# Protein composition of pre-veraison berry mesocarp in Niagara Rosada grape (1 to 340 of 1360)

Niagara Rosada is a pink-skinned table grape, a somatic mutant of Niagara, which is itself a Vitis labrusca × V. vinifera hybrid. The fleshy mesocarp was dissected from hard, green berries at stage E-L 33, before veraison, from field-grown vines grafted on a rootstock. Proteins were identified against the V. vinifera reference proteome and quantified by label-free mass spectrometry.

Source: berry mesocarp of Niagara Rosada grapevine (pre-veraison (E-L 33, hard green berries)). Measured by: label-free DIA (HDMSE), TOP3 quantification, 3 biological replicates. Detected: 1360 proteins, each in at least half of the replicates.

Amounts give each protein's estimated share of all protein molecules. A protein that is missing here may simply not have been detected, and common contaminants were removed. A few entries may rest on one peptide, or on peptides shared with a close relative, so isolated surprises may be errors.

| rank | symbol | name | abundance (ppm) |
| --- | --- | --- | --- |
| 1 | VIT_17s0000g10430 | Glyceraldehyde-3-phosphate dehydrogenase | 7900 |
| 2 | Prx | Glutaredoxin-dependent peroxiredoxin | 7300 |
| 3 | VIT_03s0180g00070 | Cyclase-like protein 2 | 6900 |
| 4 | 2KGR | Glyoxylate/hydroxypyruvate/pyruvate reductase 2KGR | 6100 |
| 5 | rbcL | Ribulose bisphosphate carboxylase large chain | 5900 |
| 6 | VIT_04s0044g00580 | Actin-7 | 5800 |
| 7 | VIT_04s0008g05010 | DUF642 domain-containing protein | 5800 |
| 8 | VIT_08s0007g02190 | Chlorophyll a-b binding protein, chloroplastic | 5700 |
| 9 | VIT_15s0048g00370 | Transketolase | 5600 |
| 10 | VIT_06s0004g03240 | Elongation factor 1-alpha | 5300 |
| 11 | VIT_06s0004g03550 | L-ascorbate peroxidase | 5300 |
| 12 | VIT_01s0011g04490 | ATP synthase subunit beta | 5300 |
| 13 | VIT_00s0373g00010 | Tubulin alpha chain | 5200 |
| 14 | VIT_08s0007g03830 | Fructose-bisphosphate aldolase | 5100 |
| 15 | VIT_10s0003g01000 | Malate dehydrogenase | 5100 |
| 16 | VIT_18s0001g14400 | Peptidyl-prolyl cis-trans isomerase | 5000 |
| 17 | VIT_10s0003g02890 | Chlorophyll a-b binding protein, chloroplastic | 5000 |
| 18 | VIT_08s0007g03960 | Phosphopyruvate hydratase | 5000 |
| 19 | psbD | Photosystem II D2 protein | 4900 |
| 20 | VIT_07s0005g03360 | Malate dehydrogenase | 4600 |
| 21 | VIT_15s0021g01330 | Nucleoside diphosphate kinase | 4600 |
| 22 | VIT_03s0063g02610 | RRM domain-containing protein | 4500 |
| 23 | VIT_00s0207g00210 | 33 kDa subunit of oxygen evolving system of photosystem II | 4400 |
| 24 | VIT_16s0100g00290 | L-idonate 5-dehydrogenase | 4400 |
| 25 | VIT_13s0064g00460 | DUF642 domain-containing protein | 4300 |
| 26 | VIT_01s0150g00190 | Transaldolase | 4200 |
| 27 | VIT_18s0001g06330 | 14_3_3 domain-containing protein | 4000 |
| 28 | F3H | Flavanone 3-hydroxylase | 3900 |
| 29 | VIT_07s0191g00090 | 14_3_3 domain-containing protein | 3900 |
| 30 | VIT_04s0044g00710 | UTP--glucose-1-phosphate uridylyltransferase | 3900 |
| 31 | VIT_04s0044g00020 | Catalase | 3900 |
| 32 | psbC | Photosystem II CP43 reaction center protein | 3700 |
| 33 | VIT_05s0020g04510 | Epimerase domain-containing protein | 3700 |
| 34 | VIT_19s0027g00760 | Tr-type G domain-containing protein | 3700 |
| 35 | VIT_19s0085g00370 | Phosphoglycerate kinase | 3700 |
| 36 | VIT_18s0001g02510 | Protein disulfide-isomerase | 3700 |
| 37 | VIT_17s0000g01910 | Glutamine synthetase | 3600 |
| 38 | VIT_10s0116g00560 | Tyrosinase_Cu-bd domain-containing protein | 3600 |
| 39 | VIT_12s0057g01020 | FAS1 domain-containing protein | 3500 |
| 40 | VIT_03s0038g04700 | NmrA domain-containing protein | 3500 |
| 41 | VIT_13s0084g00820 | Peptidase A1 domain-containing protein | 3400 |
| 42 | VIT_12s0028g01080 | PsbP domain-containing protein | 3400 |
| 43 | VIT_09s0002g06760 | Phospholipase D | 3400 |
| 44 | VIT_08s0056g01570 | 5-methyltetrahydropteroyltriglutamate--homocysteine S-methyltransferase | 3200 |
| 45 | VIT_09s0002g00610 | 40S ribosomal protein SA | 3200 |
| 46 | VIT_19s0085g00040 | Ubiquitin-like domain-containing protein | 3200 |
| 47 | atp1 | ATP synthase subunit alpha | 3100 |
| 48 | VIT_12s0055g01110 | Chlorophyll a-b binding protein, chloroplastic | 3100 |
| 49 | VIT_07s0104g01800 | Glutathione transferase | 3000 |
| 50 | VIT_05s0077g00950 | ATP citrate synthase | 3000 |
| 51 | VIT_18s0001g07240 | 14_3_3 domain-containing protein | 3000 |
| 52 | VIT_15s0024g00040 | Chlorophyll a-b binding protein, chloroplastic | 3000 |
| 53 | psbA | Photosystem II protein D1 | 2900 |
| 54 | VIT_18s0001g08250 | Tubulin alpha chain | 2900 |
| 55 | VIT_14s0006g03230 | 14_3_3 domain-containing protein | 2900 |
| 56 | atpA | ATP synthase subunit alpha, chloroplastic | 2900 |
| 57 | VIT_17s0000g03690 | Ribulose bisphosphate carboxylase small subunit | 2800 |
| 58 | VIT_06s0004g00480 | Tubulin alpha chain | 2800 |
| 59 | VIT_08s0040g00980 | Tubulin beta chain | 2800 |
| 60 | VIT_19s0085g00880 | Succinate-semialdehyde dehydrogenase | 2800 |
| 61 | VIT_01s0011g04350 | Fructose-bisphosphate aldolase | 2800 |
| 62 | VIT_07s0104g00410 | DLH domain-containing protein | 2800 |
| 63 | VIT_01s0011g03450 | Alpha-xylosidase 1 | 2700 |
| 64 | VIT_00s0904g00010 | 16 kDa subunit of oxygen evolving system of photosystem II | 2700 |
| 65 | VIT_08s0007g02490 | Thioredoxin-dependent peroxiredoxin | 2700 |
| 66 | VIT_13s0019g01430 | Heat shock cognate 70 kDa protein | 2600 |
| 67 | VIT_14s0060g00480 | S-adenosylmethionine synthase | 2600 |
| 68 | psbB | Photosystem II CP47 reaction center protein | 2600 |
| 69 | atpB | ATP synthase subunit beta, chloroplastic | 2600 |
| 70 | VIT_00s0125g00280 | Photosystem I reaction center subunit III | 2600 |
| 71 | VIT_18s0001g05530 | Annexin | 2500 |
| 72 | VIT_18s0089g01170 | Chlorophyll a-b binding protein, chloroplastic | 2500 |
| 73 | VIT_06s0004g00240 | RuBisCO large subunit-binding protein subunit beta, chloroplastic | 2500 |
| 74 | VIT_17s0000g03310 | Stromal 70 kDa heat shock-related protein, chloroplastic | 2500 |
| 75 | VIT_12s0059g00570 | FAS1 domain-containing protein | 2500 |
| 76 | VIT_05s0102g00710 | PfkB domain-containing protein | 2400 |
| 77 | VIT_18s0001g00760 | Plastocyanin | 2400 |
| 78 | VIT_15s0046g03590 | Short-chain dehydrogenase/reductase | 2300 |
| 79 | VIT_06s0009g00810 | beta-glucosidase | 2300 |
| 80 | VIT_04s0008g05020 | GTP-binding nuclear protein | 2300 |
| 81 | VIT_03s0038g02130 | Uncharacterized protein | 2300 |
| 82 | VIT_18s0001g14360 | Tubulin beta chain | 2300 |
| 83 | VIT_08s0056g00200 | Phosphoglycerate mutase (2,3-diphosphoglycerate-independent) | 2300 |
| 84 | VIT_16s0022g00670 | Beta-fructofuranosidase | 2300 |
| 85 | VIT_12s0057g00630 | Chlorophyll a-b binding protein, chloroplastic | 2200 |
| 86 | VIT_04s0023g02050 | Inorganic diphosphatase | 2200 |
| 87 | ANS | Anthocyanidin synthase | 2200 |
| 88 | VIT_14s0030g00740 | Acyl carrier protein | 2200 |
| 89 | VIT_00s0333g00040 | VOC domain-containing protein | 2200 |
| 90 | VIT_03s0038g02760 | Vacuolar proton pump subunit B | 2100 |
| 91 | VIT_14s0083g00110 | Allene-oxide cyclase | 2100 |
| 92 | VIT_11s0016g03210 | Malic enzyme | 2100 |
| 93 | VIT_13s0019g01090 | Triosephosphate isomerase, cytosolic | 2100 |
| 94 | VIT_05s0029g00330 | Adenosylhomocysteinase | 2100 |
| 95 | VIT_06s0004g08160 | Uncharacterized protein | 2100 |
| 96 | VIT_11s0016g00470 | Sucrose synthase | 2100 |
| 97 | VIT_00s0187g00340 | Fumarylacetoacetase | 2000 |
| 98 | VIT_09s0002g00130 | Plasma membrane ATPase | 2000 |
| 99 | VIT_13s0019g00530 | 40S ribosomal protein S15a | 2000 |
| 100 | VIT_13s0067g02870 | Chalcone-flavonone isomerase family protein | 2000 |
| 101 | VIT_13s0067g01290 | Clathrin heavy chain | 2000 |
| 102 | VIT_07s0031g00920 | Inositol-3-phosphate synthase | 2000 |
| 103 | VIT_12s0034g01860 | Uncharacterized protein | 2000 |
| 104 | VIT_07s0005g06290 | Cytochrome b5 heme-binding domain-containing protein | 2000 |
| 105 | PFP-ALPHA | Pyrophosphate--fructose 6-phosphate 1-phosphotransferase subunit alpha | 2000 |
| 106 | VIT_19s0015g00530 | FAS1 domain-containing protein | 2000 |
| 107 | VIT_03s0088g00380 | Tubulin alpha chain | 2000 |
| 108 | VIT_14s0108g01160 | Pro-resilin | 2000 |
| 109 | VIT_16s0050g00390 | Oxalate--CoA ligase | 1900 |
| 110 | VIT_05s0077g00690 | Galactokinase | 1900 |
| 111 | VIT_12s0057g01200 | Acetyl-CoA acetyltransferase, cytosolic 1 | 1900 |
| 112 | VIT_13s0067g02930 | Expansin | 1800 |
| 113 | VIT_17s0000g02750 | Uncharacterized protein | 1800 |
| 114 | VIT_08s0040g02330 | Elongation factor 1-alpha | 1800 |
| 115 | PIP1 | Putative aquaporin | 1800 |
| 116 | VIT_06s0061g00270 | RuBisCO large subunit-binding protein subunit alpha, chloroplastic | 1800 |
| 117 | VIT_06s0004g00470 | Mitochondrial dicarboxylate/tricarboxylate transporter DTC | 1800 |
| 118 | VIT_06s0061g01600 | 60S acidic ribosomal protein P2B | 1800 |
| 119 | VIT_19s0085g00380 | Phosphoglycerate kinase | 1800 |
| 120 | VIT_08s0040g01870 | 60S ribosomal protein L12 | 1800 |
| 121 | VIT_02s0154g00080 | Monocopper oxidase-like protein SKU5 | 1800 |
| 122 | VIT_08s0007g03610 | Pyr_redox_2 domain-containing protein | 1800 |
| 123 | VIT_17s0000g01540 | EF1_GNE domain-containing protein | 1800 |
| 124 | VIT_13s0019g03970 | 60S acidic ribosomal protein P0 | 1700 |
| 125 | VIT_13s0019g04140 | Chlorophyll a-b binding protein, chloroplastic | 1700 |
| 126 | VIT_13s0067g00710 | NAC-A/B domain-containing protein | 1700 |
| 127 | VIT_18s0041g01900 | Elongation factor 1-gamma | 1700 |
| 128 | VIT_01s0011g01960 | Proteasome subunit alpha type | 1700 |
| 129 | VIT_12s0028g01600 | AAA domain-containing protein | 1700 |
| 130 | VIT_00s0304g00070 | PLAT domain-containing protein | 1700 |
| 131 | VIT_09s0018g01870 | D-3-phosphoglycerate dehydrogenase | 1700 |
| 132 | VIT_13s0019g04470 | Adenosine kinase | 1700 |
| 133 | VIT_05s0051g00340 | Chaperonin CPN60-2, mitochondrial | 1700 |
| 134 | VIT_18s0041g00430 | Patellin-5 | 1700 |
| 135 | VIT_11s0016g02870 | Mitochondrial-processing peptidase subunit alpha | 1600 |
| 136 | VIT_16s0022g01440 | Transketolase | 1600 |
| 137 | VIT_14s0066g01340 | Single-stranded DNA binding protein Ssb-like OB fold domain-containing protein | 1600 |
| 138 | VIT_17s0000g03620 | 20 kDa chaperonin, chloroplastic | 1600 |
| 139 | VIT_01s0010g01130 | 6-phosphogluconate dehydrogenase, decarboxylating | 1600 |
| 140 | VIT_15s0046g01760 | Reticulon-like protein | 1600 |
| 141 | PR10.2 | Pathogenesis-related protein 10 | 1600 |
| 142 | VIT_15s0048g00900 | Proteasome subunit beta | 1600 |
| 143 | VIT_16s0050g00850 | C2 domain-containing protein | 1600 |
| 144 | VIT_14s0066g01550 | Aldedh domain-containing protein | 1500 |
| 145 | VIT_10s0003g00990 | Pyruvate decarboxylase | 1500 |
| 146 | VIT_04s0008g00490 | Profilin | 1500 |
| 147 | VIT_09s0054g00890 | V-type proton ATPase catalytic subunit A | 1500 |
| 148 | VIT_00s0194g00030 | HATPase_c domain-containing protein | 1500 |
| 149 | VIT_08s0007g04170 | Pyruvate kinase | 1500 |
| 150 | VIT_09s0002g04680 | Heat shock 70 kDa protein 14 | 1500 |
| 151 | VIT_03s0063g02450 | Coatomer subunit gamma | 1500 |
| 152 | VIT_01s0011g01570 | Coatomer subunit delta | 1500 |
| 153 | VIT_16s0022g01770 | Phosphopyruvate hydratase | 1500 |
| 154 | VIT_11s0037g00180 | CYTOSOL_AP domain-containing protein | 1500 |
| 155 | VIT_17s0000g05030 | UDP-arabinopyranose mutase | 1500 |
| 156 | VIT_13s0019g00930 | Heat shock cognate 70 kDa protein | 1500 |
| 157 | VIT_13s0019g03470 | Eukaryotic translation initiation factor 3 subunit F | 1500 |
| 158 | VIT_09s0002g00980 | Proteasome subunit alpha type | 1500 |
| 159 | VIT_03s0038g04670 | NmrA domain-containing protein | 1500 |
| 160 | VIT_13s0074g00770 | HMA domain-containing protein | 1400 |
| 161 | VIT_19s0014g01420 | 14_3_3 domain-containing protein | 1400 |
| 162 | VIT_13s0067g03820 | Chalcone-flavonone isomerase family protein | 1400 |
| 163 | VIT_06s0004g03190 | Proteasome subunit beta | 1400 |
| 164 | VIT_08s0007g07400 | Glutamate dehydrogenase | 1400 |
| 165 | VIT_03s0038g02520 | Plasma membrane 22 aquaporin | 1400 |
| 166 | VIT_13s0067g00270 | 60S acidic ribosomal protein P0 | 1400 |
| 167 | VIT_04s0079g00610 | Usp domain-containing protein | 1400 |
| 168 | VIT_14s0108g01650 | mitochondrial processing peptidase | 1400 |
| 169 | VIT_05s0020g02480 | Glutamine synthetase | 1400 |
| 170 | VIT_03s0038g04270 | STI1 domain-containing protein | 1400 |
| 171 | VIT_05s0020g01170 | TCTP domain-containing protein | 1400 |
| 172 | VIT_17s0000g09840 | Adenosylhomocysteinase | 1400 |
| 173 | VIT_05s0049g01790 | Uncharacterized protein | 1400 |
| 174 | VIT_02s0025g03270 | Uncharacterized protein | 1400 |
| 175 | VIT_18s0001g12780 | Ornithine carbamoyltransferase | 1400 |
| 176 | VIT_14s0068g00680 | Glyceraldehyde-3-phosphate dehydrogenase | 1400 |
| 177 | VIT_06s0004g06860 | Clathrin heavy chain | 1400 |
| 178 | VIT_15s0046g03520 | Phosphomannomutase | 1400 |
| 179 | PFP-BETA | Pyrophosphate--fructose 6-phosphate 1-phosphotransferase subunit beta | 1400 |
| 180 | VIT_04s0079g00600 | Glutamate decarboxylase | 1400 |
| 181 | VIT_02s0241g00140 | Putative serine/threonine kinase | 1400 |
| 182 | VIT_17s0000g09680 | RRM domain-containing protein | 1400 |
| 183 | ANR | Anthocyanidin reductase ((2S)-flavan-3-ol-forming) | 1400 |
| 184 | VIT_01s0146g00310 | Pyruvate dehydrogenase E1 component subunit beta | 1300 |
| 185 | VIT_00s0868g00020 | Histone H2A | 1300 |
| 186 | VIT_17s0000g08070 | Aldedh domain-containing protein | 1300 |
| 187 | VIT_12s0028g02340 | Ketol-acid reductoisomerase | 1300 |
| 188 | VIT_04s0079g00530 | Isocitrate dehydrogenase | 1300 |
| 189 | VIT_12s0035g01130 | Elongation factor 1-gamma | 1300 |
| 190 | VIT_15s0048g01750 | FAS1 domain-containing protein | 1300 |
| 191 | VIT_08s0217g00100 | Pyruvate decarboxylase | 1300 |
| 192 | VIT_13s0067g01840 | Ferritin | 1300 |
| 193 | VIT_08s0040g01480 | Cell division cycle protein 48-like | 1300 |
| 194 | VIT_04s0008g02320 | Coatomer subunit beta | 1300 |
| 195 | VIT_04s0008g01000 | RNA helicase | 1300 |
| 196 | VIT_00s0283g00020 | Ribonuclease | 1300 |
| 197 | VIT_06s0009g02410 | EF1_GNE domain-containing protein | 1300 |
| 198 | VIT_01s0011g05370 | Phosphoglucomutase (alpha-D-glucose-1,6-bisphosphate-dependent) | 1300 |
| 199 | VIT_09s0002g00170 | AAA domain-containing protein | 1300 |
| 200 | VIT_06s0004g05180 | ATPase_AAA_core domain-containing protein | 1300 |
| 201 | VIT_17s0000g07330 | RRM domain-containing protein | 1300 |
| 202 | VIT_07s0005g02220 | Chlorophyll a-b binding protein, chloroplastic | 1300 |
| 203 | VIT_03s0088g01250 | Aldo_ket_red domain-containing protein | 1300 |
| 204 | VIT_01s0026g01650 | Mitochondrial outer membrane protein porin of 36 kDa | 1300 |
| 205 | VIT_00s0551g00010 | Aconitase_C domain-containing protein | 1300 |
| 206 | VIT_12s0035g01140 | Uncharacterized protein | 1300 |
| 207 | VIT_04s0008g02090 | Copper transport protein | 1200 |
| 208 | VIT_00s0264g00030 | Aconitate hydratase | 1200 |
| 209 | VIT_18s0001g01130 | Expansin | 1200 |
| 210 | VIT_05s0051g00650 | Aldo_ket_red domain-containing protein | 1200 |
| 211 | VIT_03s0017g01690 | Uncharacterized protein | 1200 |
| 212 | VIT_09s0002g01760 | RNA helicase | 1200 |
| 213 | VIT_05s0020g00380 | Dihydrolipoyl dehydrogenase | 1200 |
| 214 | VIT_11s0016g03070 | Phosphotransferase | 1200 |
| 215 | VIT_17s0000g01690 | Argininosuccinate synthase | 1200 |
| 216 | METK2 | S-adenosylmethionine synthase 2 | 1200 |
| 217 | VIT_07s0129g00170 | Mitochondrial outer membrane protein porin 2 | 1200 |
| 218 | VIT_11s0016g03100 | 3-hydroxyisobutyrate dehydrogenase-like 1, mitochondrial | 1200 |
| 219 | VIT_18s0001g06250 | Phospho-2-dehydro-3-deoxyheptonate aldolase | 1200 |
| 220 | VIT_07s0031g00980 | Aminotran_1_2 domain-containing protein | 1200 |
| 221 | petA | Cytochrome f | 1200 |
| 222 | VIT_13s0064g00970 | ATP synthase subunit O, mitochondrial | 1200 |
| 223 | VIT_17s0000g03870 | Phosphatase PP2A regulatory subunit A/Splicing factor 3B subunit 1-like HEAT repeat domain-containing protein | 1200 |
| 224 | VIT_00s0181g00200 | Chlorophyll a-b binding protein, chloroplastic | 1200 |
| 225 | VIT_12s0028g02180 | Phosphoenolpyruvate carboxylase | 1200 |
| 226 | VIT_00s0227g00110 | Glyoxylate/succinic semialdehyde reductase 1 | 1200 |
| 227 | VIT_02s0025g02780 | 60S acidic ribosomal protein P1 | 1200 |
| 228 | VIT_08s0007g07220 | Ribosomal_S7 domain-containing protein | 1200 |
| 229 | VIT_17s0000g02450 | Tubulin beta chain | 1200 |
| 230 | VIT_05s0077g01670 | Bet_v_1 domain-containing protein | 1200 |
| 231 | VIT_06s0004g04470 | Heat shock cognate 70 kDa protein | 1200 |
| 232 | VIT_13s0064g00160 | Protein RETICULATA-related 4, chloroplastic | 1200 |
| 233 | VIT_08s0007g01980 | MPN domain-containing protein | 1200 |
| 234 | VIT_07s0005g01330 | small monomeric GTPase | 1200 |
| 235 | VIT_14s0066g02550 | Plasma membrane ATPase | 1200 |
| 236 | VIT_14s0030g01560 | Cysteine synthase | 1200 |
| 237 | VIT_14s0060g00690 | ADP-ribosylation factor 2 | 1200 |
| 238 | VIT_17s0000g07260 | X8 domain-containing protein | 1100 |
| 239 | VIT_03s0180g00200 | Glycosyltransferase | 1100 |
| 240 | VIT_03s0180g00130 | D-3-phosphoglycerate dehydrogenase | 1100 |
| 241 | VIT_02s0025g00340 | Pyr_redox_2 domain-containing protein | 1100 |
| 242 | VIT_18s0001g14310 | Fe2OG dioxygenase domain-containing protein | 1100 |
| 243 | VIT_10s0003g03180 | Phospho-N-acetylmuramoyl-pentapeptide-transferase-like | 1100 |
| 244 | VIT_05s0020g03180 | Photosystem I reaction center subunit II, chloroplastic | 1100 |
| 245 | VIT_08s0007g00840 | ATPase_AAA_core domain-containing protein | 1100 |
| 246 | VIT_01s0026g00570 | Bet_v_1 domain-containing protein | 1100 |
| 247 | VIT_18s0001g00480 | CCT-beta | 1100 |
| 248 | VIT_09s0002g03930 | RuBisCO large subunit-binding protein subunit beta, chloroplastic | 1100 |
| 249 | VIT_07s0005g03790 | Succinate--CoA ligase | 1100 |
| 250 | VIT_00s0253g00010 | Pyruvate decarboxylase | 1100 |
| 251 | VIT_17s0000g00920 | Glutamate decarboxylase | 1100 |
| 252 | VIT_16s0098g01230 | Cytochrome b5 heme-binding domain-containing protein | 1100 |
| 253 | VIT_04s0008g03010 | Aspartate--tRNA ligase | 1100 |
| 254 | VIT_17s0000g08520 | Pantothenate kinase 2 | 1100 |
| 255 | VIT_11s0065g00360 | Biotin carboxylase | 1100 |
| 256 | VIT_19s0085g01030 | Metacaspase-5 | 1100 |
| 257 | VIT_14s0030g02180 | Epimerase domain-containing protein | 1100 |
| 258 | VIT_08s0056g01640 | 3-isopropylmalate dehydratase | 1100 |
| 259 | VIT_04s0023g00410 | PSI subunit V | 1100 |
| 260 | cpn21 | Chloroplast chaperonin 21 | 1100 |
| 261 | VIT_17s0000g06450 | Ribulose-phosphate 3-epimerase | 1100 |
| 262 | VIT_14s0030g02020 | Aldo_ket_red domain-containing protein | 1000 |
| 263 | VIT_01s0011g00560 | Plasma membrane-associated cation-binding protein 1 | 1000 |
| 264 | VIT_07s0005g04600 | ADH_zinc_N domain-containing protein | 1000 |
| 265 | VIT_19s0090g01490 | Glycerophosphodiester phosphodiesterase | 1000 |
| 266 | VIT_08s0007g07460 | CCT-theta | 1000 |
| 267 | VIT_14s0066g01320 | Formate dehydrogenase, mitochondrial | 1000 |
| 268 | VIT_19s0090g00390 | Reactive Intermediate Deaminase A, chloroplastic | 1000 |
| 269 | VIT_13s0064g01050 | ADP/ATP translocase | 1000 |
| 270 | VIT_08s0007g03970 | Glutaredoxin-dependent peroxiredoxin | 1000 |
| 271 | VIT_14s0108g00870 | Malate dehydrogenase | 1000 |
| 272 | VIT_16s0013g00520 | GTP-binding protein YPTM2 | 1000 |
| 273 | VIT_08s0007g08370 | S5 DRBM domain-containing protein | 1000 |
| 274 | VIT_06s0004g08460 | CBS domain-containing protein | 1000 |
| 275 | VIT_14s0060g01290 | Calreticulin | 1000 |
| 276 | VIT_19s0014g03160 | NADPH-protochlorophyllide oxidoreductase | 1000 |
| 277 | VIT_08s0040g00410 | Proteasome subunit alpha type | 1000 |
| 278 | VIT_16s0022g01460 | Ribosomal_S10 domain-containing protein | 1000 |
| 279 | VIT_08s0007g01630 | Tubulin beta chain | 1000 |
| 280 | VIT_04s0023g01650 | Succinate dehydrogenase [ubiquinone] flavoprotein subunit, mitochondrial | 1000 |
| 281 | VIT_01s0010g03790 | NTF2 domain-containing protein | 1000 |
| 282 | VIT_05s0094g00780 | Cysteine synthase | 990 |
| 283 | VIT_17s0000g05540 | Plasma membrane ATPase | 990 |
| 284 | VIT_10s0003g05320 | Tubulin beta chain | 980 |
| 285 | VIT_13s0019g03920 | Elongation factor 1-alpha | 980 |
| 286 | VIT_11s0052g01710 | Xylose isomerase | 980 |
| 287 | VIT_18s0001g10040 | Leucine-rich repeat-containing N-terminal plant-type domain-containing protein | 970 |
| 288 | VIT_06s0004g06610 | Peptidyl-prolyl cis-trans isomerase | 970 |
| 289 | VIT_09s0002g00350 | Proteasome subunit alpha type | 970 |
| 290 | VIT_14s0060g00550 | ATP citrate synthase | 970 |
| 291 | VIT_01s0011g00160 | UDP-arabinopyranose mutase | 960 |
| 292 | VIT_07s0151g00690 | Proteasome subunit beta | 960 |
| 293 | VIT_06s0004g08150 | Trans-cinnamate 4-monooxygenase | 950 |
| 294 | VIT_07s0005g04920 | Photosystem I reaction center subunit IV B, chloroplastic | 950 |
| 295 | VIT_13s0158g00140 | Sec16_C domain-containing protein | 950 |
| 296 | VIT_04s0023g00590 | 4-hydroxy-4-methyl-2-oxoglutarate aldolase | 940 |
| 297 | psaB | Photosystem I P700 chlorophyll a apoprotein A2 | 940 |
| 298 | VIT_14s0006g00350 | Glutamine synthetase | 940 |
| 299 | VIT_19s0015g01090 | HATPase_c domain-containing protein | 940 |
| 300 | VIT_10s0116g01210 | Aspartic proteinase A1 | 940 |
| 301 | VIT_06s0080g00150 | Subtilisin-like protease SBT5.3 | 940 |
| 302 | VIT_08s0040g01700 | Isocitrate dehydrogenase | 930 |
| 303 | VIT_10s0042g00070 | Proteasome subunit alpha type | 930 |
| 304 | VIT_00s0415g00030 | Heat shock 70 kDa protein, mitochondrial | 920 |
| 305 | VIT_08s0040g02470 | Inorganic diphosphatase | 920 |
| 306 | VIT_00s0670g00010 | T-complex protein 1 subunit eta | 910 |
| 307 | VIT_14s0066g01110 | 50S ribosomal protein L12, chloroplastic | 910 |
| 308 | VIT_09s0054g00690 | Legumain prodomain domain-containing protein | 910 |
| 309 | CYN | Cyanate hydratase | 910 |
| 310 | VIT_19s0015g01760 | Photosystem I reaction center subunit V, chloroplastic | 910 |
| 311 | VIT_19s0027g00200 | Photosystem II 10 kDa polypeptide, chloroplastic | 910 |
| 312 | VIT_02s0025g04610 | RmlD_sub_bind domain-containing protein | 900 |
| 313 | VIT_02s0025g03280 | Puromycin-sensitive aminopeptidase | 900 |
| 314 | VIT_05s0029g00310 | Serine hydroxymethyltransferase | 900 |
| 315 | VIT_18s0001g12370 | Glucose-6-phosphate isomerase | 900 |
| 316 | VIT_03s0038g01930 | Peptidyl-prolyl cis-trans isomerase | 900 |
| 317 | VIT_00s2579g00010 | Phosphoserine aminotransferase | 900 |
| 318 | PIP2-1 | Aquaporin | 900 |
| 319 | VIT_11s0016g00900 | Aldehyde dehydrogenase (NAD(+)) | 900 |
| 320 | VIT_15s0046g00360 | Peptidase A1 domain-containing protein | 900 |
| 321 | VIT_19s0014g04660 | NAD(P)H dehydrogenase (quinone) | 900 |
| 322 | VIT_05s0062g01000 | Aldo_ket_red domain-containing protein | 900 |
| 323 | VIT_06s0004g04510 | Heat shock cognate 70 kDa protein | 900 |
| 324 | VIT_17s0000g07610 | NADH-ubiquinone reductase complex 1 MLRQ subunit | 890 |
| 325 | VIT_18s0001g02740 | Photosystem II 22 kDa protein, chloroplastic | 890 |
| 326 | VIT_04s0023g03010 | Fructose-bisphosphate aldolase | 890 |
| 327 | VIT_03s0038g01440 | PNP_UDP_1 domain-containing protein | 890 |
| 328 | VIT_10s0116g01480 | Dihydrolipoyllysine-residue succinyltransferase | 880 |
| 329 | VIT_00s1372g00020 | GTP-binding protein YPTM2 | 880 |
| 330 | VIT_19s0090g00460 | aconitate hydratase | 880 |
| 331 | VIT_11s0016g04970 | NADH-cytochrome b5 reductase | 880 |
| 332 | VIT_15s0021g00920 | ATP-synt_DE_N domain-containing protein | 870 |
| 333 | VIT_14s0006g03200 | T-complex protein 1 subunit zeta 1 | 870 |
| 334 | VIT_18s0001g07340 | Peptidase A1 domain-containing protein | 870 |
| 335 | VIT_07s0005g03640 | Dolichyl-diphosphooligosaccharide--protein glycosyltransferase subunit 2 | 870 |
| 336 | VIT_17s0000g03040 | T-complex protein 1 subunit delta | 860 |
| 337 | VIT_10s0003g01360 | Oryzain alpha chain | 860 |
| 338 | VIT_11s0065g00320 | Proteasome subunit beta | 860 |
| 339 | VIT_08s0007g08690 | HP domain-containing protein | 860 |
| 340 | VIT_06s0004g04440 | Osmotin-like protein | 860 |

Glycolytic enzymes such as glyceraldehyde-3-phosphate dehydrogenase, aldolase and enolase sit near the top alongside photosynthetic proteins, including the Rubisco large chain, chlorophyll a-b binding proteins and photosystem II subunits. This fits flesh that is still green at this stage. Antioxidant enzymes (peroxiredoxin, ascorbate peroxidase, catalase) and the flavonoid enzyme flavanone 3-hydroxylase are also prominent.